**Proteome of laser-microdissected substantia nigra from young adult human post-mortem brains (1 to 268 of 4828)**

Substantia nigra was cut by laser microdissection from cresyl violet-stained midbrain sections of young adults with no neurological or histopathological abnormalities. The dissected area covers all cell types in the region, including dopaminergic neurons, glia and the myelinated fibres running through it. This is the midbrain structure whose dopaminergic neurons are lost in Parkinson's disease.

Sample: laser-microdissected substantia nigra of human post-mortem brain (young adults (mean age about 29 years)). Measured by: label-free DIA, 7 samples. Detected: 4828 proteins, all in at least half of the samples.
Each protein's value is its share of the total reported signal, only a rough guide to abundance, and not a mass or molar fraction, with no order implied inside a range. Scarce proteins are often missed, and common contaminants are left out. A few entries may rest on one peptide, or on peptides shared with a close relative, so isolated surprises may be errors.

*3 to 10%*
ACTB/ACTG1 (Actin, cytoplasmic 1); PLP1 (Myelin proteolipid protein); TUBA1B (Tubulin alpha-1B chain).

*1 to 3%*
ATP1A3 (Sodium/potassium-transporting ATPase subunit alpha-3); CKB (Creatine kinase B-type); GAPDH (Glyceraldehyde-3-phosphate dehydrogenase); GFAP (Glial fibrillary acidic protein); MBP (Myelin basic protein).

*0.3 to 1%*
ALB (Albumin); ALDOA (Fructose-bisphosphate aldolase A); ATP1B1 (Sodium/potassium-transporting ATPase subunit beta-1); ATP5F1A (ATP synthase F(1) complex subunit alpha, mitochondrial); BASP1 (Brain acid soluble protein 1); CFL1 (Cofilin-1); CNP (2',3'-cyclic-nucleotide 3'-phosphodiesterase); CRYM (Ketimine reductase mu-crystallin); DPYSL2 (Dihydropyrimidinase-related protein 2); ENO1 (Alpha-enolase); ENO2 (Gamma-enolase); GAP43 (Neuromodulin); GLUD1 (Glutamate dehydrogenase 1, mitochondrial); GNAO1 (Guanine nucleotide-binding protein G(o) subunit alpha); GNB1 (Guanine nucleotide-binding protein G(I)/G(S)/G(T) subunit beta-1); H2AC11/H2AC12/H2AC14 (Histone H2A type 1); HBA1 (Hemoglobin subunit alpha); HBB (Hemoglobin subunit beta); HK1 (Hexokinase-1).
HSP90AA1 (Heat shock protein HSP 90-alpha); HSP90AB1 (Heat shock protein HSP 90-beta); HSPA8 (Heat shock cognate 71 kDa protein); INA (Alpha-internexin); LDHA (L-lactate dehydrogenase A chain); LDHB (L-lactate dehydrogenase B chain); MDH1 (Malate dehydrogenase, cytoplasmic); MDH2 (Malate dehydrogenase, mitochondrial); NEFL (Neurofilament light polypeptide); NEFM (Neurofilament medium polypeptide); PEBP1 (Phosphatidylethanolamine-binding protein 1); PKM (Pyruvate kinase); PRDX1 (Peroxiredoxin-1); STXBP1 (Syntaxin-binding protein 1); TUBB (Tubulin beta chain); TUBB3 (Tubulin beta-3 chain); TUBB4A (Tubulin beta-4A chain); TUBB4B (Tubulin beta-4B chain); UCHL1 (Ubiquitin carboxyl-terminal hydrolase isozyme L1).
VDAC1 (Non-selective voltage-gated ion channel VDAC1); YWHAB (14-3-3 protein beta/alpha); YWHAE (14-3-3 protein epsilon); YWHAG (14-3-3 protein gamma); YWHAZ (14-3-3 protein zeta/delta).

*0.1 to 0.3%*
ACO2 (Aconitate hydratase, mitochondrial); ALDH4A1 (Delta-1-pyrroline-5-carboxylate dehydrogenase, mitochondrial); ALDOC (Fructose-bisphosphate aldolase C); ATP1A1 (Sodium/potassium-transporting ATPase subunit alpha-1); ATP1A2 (Sodium/potassium-transporting ATPase subunit alpha-2); ATP5F1B (ATP synthase F(1) complex subunit beta, mitochondrial); ATP5F1D (ATP synthase F(1) complex subunit delta, mitochondrial); ATP6V1A (V-type proton ATPase catalytic subunit A); ATP6V1B2 (V-type proton ATPase subunit B, brain isoform); CALM1/CALM2/CALM3 (Calmodulin-1); CAMK2D (Calcium/calmodulin-dependent protein kinase); CD47 (Leukocyte surface antigen CD47); CKMT1A (Creatine kinase U-type, mitochondrial); CNDP2 (Cytosolic non-specific dipeptidase); CNTN1 (Contactin-1); COX5B (Cytochrome c oxidase subunit 5B, mitochondrial); CRMP1 (Dihydropyrimidinase-related protein 1); CS (Citrate synthase, mitochondrial); CTSD (Cathepsin D); CYC1 (Cytochrome c1, heme protein, mitochondrial); DNM1 (Dynamin-1); DPYSL3 (Dihydropyrimidinase-related protein 3); EEF1A1/EEF1A1P5 (Elongation factor 1-alpha 1); ENO3 (Beta-enolase); FSCN1 (Fascin); FTH1 (Ferritin heavy chain); FTL (Ferritin light chain); GDI2 (Rab GDP dissociation inhibitor beta).
GNB2 (Guanine nucleotide-binding protein G(I)/G(S)/G(T) subunit beta-2); GOT1 (Aspartate aminotransferase, cytoplasmic); GPM6A (Neuronal membrane glycoprotein M6-a); GRHPR (Glyoxylate reductase/hydroxypyruvate reductase); H2BC17/H2BC3/H2BC21 (Histone H2B type 1-O); H3-3A (Histone H3.3); H4C1 (Histone H4); HADHB (Trifunctional enzyme subunit beta, mitochondrial); HBA2 (Alpha-globin); HSPA9 (Stress-70 protein, mitochondrial); HSPD1 (60 kDa heat shock protein, mitochondrial); HSPE1 (10 kDa heat shock protein, mitochondrial); IGHG1 (Immunoglobulin heavy constant gamma 1); LSAMP (Limbic system-associated membrane protein); MAL2 (Protein MAL2); MAP1B (Microtubule-associated protein 1B); MAP2 (Microtubule-associated protein); MAPRE3 (Microtubule-associated protein RP/EB family member 3); MOBP (Myelin-associated oligodendrocyte basic protein); MOG (Myelin-oligodendrocyte glycoprotein); NDUFA4 (Cytochrome c oxidase subunit NDUFA4); NDUFS1 (NADH-ubiquinone oxidoreductase 75 kDa subunit, mitochondrial); NEFH (Neurofilament heavy polypeptide); NFASC (Neurofascin); NSF (Vesicle-fusing ATPase); PARK7 (Parkinson disease protein 7); PGAM1 (Phosphoglycerate mutase 1); PGK1 (Phosphoglycerate kinase 1).
PPIA (Peptidyl-prolyl cis-trans isomerase A); PPP3CA (Protein phosphatase 3 catalytic subunit alpha); PRDX2 (Peroxiredoxin-2); RAB3A (Ras-related protein Rab-3A); RAB7A (Ras-related protein Rab-7a); RPS27A (Ubiquitin-ribosomal protein eS31 fusion protein); SCG2 (Secretogranin-2); SFXN1 (Sideroflexin-1); SLC1A2 (Excitatory amino acid transporter 2); SLC25A3 (Solute carrier family 25 member 3); SLC25A4 (ADP/ATP translocase 1); SLC25A5 (ADP/ATP translocase 2); SLC32A1 (Vesicular inhibitory amino acid transporter); SLC6A11 (Sodium- and chloride-dependent GABA transporter 3); SNAP25 (Synaptosomal-associated protein 25); SPTAN1 (Spectrin alpha chain, non-erythrocytic 1); SPTBN1 (Spectrin beta chain, non-erythrocytic 1); STX1B (Syntaxin-1B); SYN1 (Synapsin-1); SYNGR1 (Synaptogyrin-1); SYNGR3 (Synaptogyrin-3); TKT (Transketolase); TNR (Tenascin-R); TPI1 (Triosephosphate isomerase); TUBA4A (Tubulin alpha-4A chain); TUBB2A (Tubulin beta-2A chain); TUFM (Elongation factor Tu, mitochondrial); UBA1 (Ubiquitin-like modifier-activating enzyme 1).
UPF2 (Regulator of nonsense transcripts 2); UQCRC1 (Cytochrome b-c1 complex subunit 1, mitochondrial); VDAC2 (Non-selective voltage-gated ion channel VDAC2); VDAC3 (Non-selective voltage-gated ion channel VDAC3); VIM (Vimentin); YWHAH (14-3-3 protein eta).

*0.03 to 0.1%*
ABAT (4-aminobutyrate aminotransferase, mitochondrial); ACAT1 (Acetyl-CoA acetyltransferase, mitochondrial); ACTA1 (Actin, alpha skeletal muscle); ADD1 (Alpha-adducin); AHCYL2 (Adenosylhomocysteinase 3); AKR1B1 (Aldo-keto reductase family 1 member B1); ALDH1A1 (Aldehyde dehydrogenase 1A1); ALDH2 (Aldehyde dehydrogenase, mitochondrial).
ALDH5A1 (Succinate-semialdehyde dehydrogenase, mitochondrial); ALDH6A1 (Methylmalonate-semialdehyde/malonate-semialdehyde dehydrogenase [acylating], mitochondrial); ALDH9A1 (4-trimethylaminobutyraldehyde dehydrogenase); ANXA5 (Annexin A5); ANXA6 (Annexin A6); APOE (Apolipoprotein E); ARHGDIA (Rho GDP-dissociation inhibitor 1); ASAH1 (Acid ceramidase).
ATP2A2 (Sarcoplasmic/endoplasmic reticulum calcium ATPase 2); ATP5ME (ATP synthase F(0) complex subunit e, mitochondrial); ATP5PD (ATP synthase peripheral stalk subunit d, mitochondrial); ATP5PO (ATP synthase peripheral stalk subunit OSCP, mitochondrial); ATP6V0A1 (V-type proton ATPase 116 kDa subunit a 1); ATP6V0D1 (V-type proton ATPase subunit d 1); ATP8A1 (Phospholipid-transporting ATPase IA); AUH (Methylglutaconyl-CoA hydratase, mitochondrial).
BCAN (Brevican core protein); BSG (Basigin); C3 (Complement C3); CA2 (Carbonic anhydrase 2); CADM2 (Cell adhesion molecule 2); CAMK2A (Calcium/calmodulin-dependent protein kinase type II subunit alpha); CAP1 (Adenylyl cyclase-associated protein 1); CBR1 (Carbonyl reductase [NADPH] 1).
CEND1 (Cell cycle exit and neuronal differentiation protein 1); CLTC (Clathrin heavy chain 1); CNOT3 (CCR4-NOT transcription complex subunit 3); CNTNAP1 (Contactin-associated protein 1); COX4I1 (Cytochrome c oxidase subunit 4 isoform 1, mitochondrial); COX5A (Cytochrome c oxidase subunit 5A, mitochondrial); COX6B1 (Cytochrome c oxidase subunit 6B1); COX6C (Cytochrome c oxidase subunit 6C).
COX7A2 (Cytochrome c oxidase subunit 7A2, mitochondrial); CPLX2 (Complexin-2); DCTN2 (Dynactin subunit 2); DLAT (Dihydrolipoyllysine-residue acetyltransferase component of pyruvate dehydrogenase complex, mitochondrial); DLD (Dihydrolipoyl dehydrogenase, mitochondrial); DLST (Dihydrolipoyllysine-residue succinyltransferase component of 2-oxoglutarate dehydrogenase complex, mitochondrial); DNM3 (Dynamin-3); DPP6 (A-type potassium channel modulatory protein DPP6).
DPYSL5 (Dihydropyrimidinase-related protein 5); DSTN (Destrin); DYNC1H1 (Cytoplasmic dynein 1 heavy chain 1); EEF1G (Elongation factor 1-gamma); EPDR1 (Mammalian ependymin-related protein 1); FABP3 (Fatty acid-binding protein, heart); FARSB (Phenylalanine--tRNA ligase beta subunit); FXYD7 (FXYD domain-containing ion transport regulator 7).
GDI1 (Rab GDP dissociation inhibitor alpha); GLS (Glutaminase kidney isoform, mitochondrial); GLUL (Glutamine synthetase); GNAI2 (Guanine nucleotide-binding protein G(i) subunit alpha-2); GOT2 (Aspartate aminotransferase, mitochondrial); GSTP1 (Glutathione S-transferase P); GTPBP1 (GTP-binding protein 1); H1-4 (Histone H1.4).
HAPLN2 (Hyaluronan and proteoglycan link protein 2); HNRNPM (Heterogeneous nuclear ribonucleoprotein M); HSP90B1 (Endoplasmin); HSPA2 (Heat shock-related 70 kDa protein 2); HSPA5 (Endoplasmic reticulum chaperone BiP); IDH3A (Isocitrate dehydrogenase [NAD] subunit alpha, mitochondrial); IDH3G (Isocitrate dehydrogenase [NAD] subunit gamma, mitochondrial); IGSF8 (Immunoglobulin superfamily member 8).
IMPA1 (Inositol monophosphatase 1); MAG (Myelin-associated glycoprotein); MAP1A (Microtubule-associated protein 1A); MAP6 (Microtubule-associated protein 6); MAPK1 (Mitogen-activated protein kinase 1); MT-ATP8 (ATP synthase F(0) complex subunit 8); MT-CO2 (Cytochrome c oxidase subunit 2); NCAM1 (Neural cell adhesion molecule 1).
NDRG2 (Protein NDRG2); NDUFB4 (NADH dehydrogenase [ubiquinone] 1 beta subcomplex subunit 4); NIPSNAP2 (Protein NipSnap homolog 2); NNT (NAD(P) transhydrogenase, mitochondrial); OCIAD1 (OCIA domain-containing protein 1); OGDH (2-oxoglutarate dehydrogenase complex component E1); PCMT1 (Protein-L-isoaspartate(D-aspartate) O-methyltransferase); PCSK1N (ProSAAS).
PDE10A (cAMP and cAMP-inhibited cGMP 3',5'-cyclic phosphodiesterase 10A); PDIA3 (Protein disulfide-isomerase A3); PFKM (ATP-dependent 6-phosphofructokinase, muscle type); PFN2 (Profilin-2); PGRMC1 (Membrane-associated progesterone receptor component 1); PHB2 (Prohibitin-2); PHGDH (D-3-phosphoglycerate dehydrogenase); PLD3 (5'-3' exonuclease PLD3).
PLLP (Plasmolipin); PRDX3 (Thioredoxin-dependent peroxide reductase, mitochondrial); PRDX6 (Peroxiredoxin-6); PRKCB (Protein kinase C beta type); PRRT2 (Proline-rich transmembrane protein 2); PTPRZ1 (Receptor-type tyrosine-protein phosphatase zeta); PYGB (Glycogen phosphorylase, brain form); QDPR (Dihydropteridine reductase).
RAB11B (Ras-related protein Rab-11B); RAC1 (Ras-related C3 botulinum toxin substrate 1); RTN4 (Reticulon-4); SCAMP5 (Secretory carrier-associated membrane protein 5); SCFD1 (Sec1 family domain-containing protein 1); SCRN1 (Secernin-1); SIRT2 (NAD-dependent protein deacetylase sirtuin-2); SLC1A3 (Excitatory amino acid transporter 1).
SLC25A12 (Electrogenic aspartate/glutamate antiporter SLC25A12, mitochondrial); SLC3A2 (Amino acid transporter heavy chain SLC3A2); SNAP91 (Clathrin coat assembly protein AP180); SNCA (Alpha-synuclein); SNCG (Gamma-synuclein); SOD1 (Superoxide dismutase [Cu-Zn]); SOD2 (Superoxide dismutase [Mn], mitochondrial); SUCLA2 (Succinate--CoA ligase [ADP-forming] subunit beta, mitochondrial).
SYP (Synaptophysin); TCP1 (T-complex protein 1 subunit alpha); THY1 (Thy-1 membrane glycoprotein); TUBA8 (Tubulin alpha-8 chain); TUBB2B (Tubulin beta-2B chain); VAT1 (Synaptic vesicle membrane protein VAT-1 homolog); YWHAQ (14-3-3 protein theta).

Myelin proteins (PLP1, MBP, CNP) rank among the most abundant, reflecting the fibre tracts and oligodendrocytes within the dissected region, alongside the astrocyte marker GFAP and neuronal neurofilaments (NEFL, NEFM, INA). Hemoglobin chains and albumin come from blood retained in post-mortem tissue.